Homo sapiens RPSA2, Small ribosomal subunit protein uS2B

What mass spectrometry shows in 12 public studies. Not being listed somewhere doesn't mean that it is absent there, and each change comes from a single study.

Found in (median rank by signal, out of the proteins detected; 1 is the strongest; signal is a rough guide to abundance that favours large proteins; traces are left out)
  Caki-1 cells — no. 80 of 2200 (1 study)
  786-O cells — no. 120 of 1600 (1 study)
  ACH-3P cells — no. 240 of 2600 (1 study)
  articular cartilage — no. 160 of 630 (1 study)
  spleen — no. 480 of 3200 (1 study)
  dermis — no. 280 of 810 (1 study)
  cartilage — no. 310 of 620 (1 study)
  urine — no. 1200 of 2300 (1 study)

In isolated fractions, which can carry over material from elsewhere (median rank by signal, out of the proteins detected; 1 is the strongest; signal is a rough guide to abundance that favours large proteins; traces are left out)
  SW1353 cells, ribosomes — no. 47 of 360 (1 study)
  breast, extracellular matrix — no. 140 of 540 (1 study)
  BxPC-3 cells, extracellular vesicles (Homo sapiens with Rattus norvegicus) — no. 190 of 960 (1 study)
  appendix, lysosome-enriched fraction — no. 370 of 2100 (1 study)

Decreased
  human iPSC-derived cells carrying doxycycline-inducible NGN2, cultured feeder-free | day 7 of neuronal induction vs undifferentiated iPSCs | 2.3x (n=3)
  human iPSC-derived cells carrying doxycycline-inducible NGN2, cultured feeder-free | day 14 of neuronal induction vs undifferentiated iPSCs | 2.8x (n=3)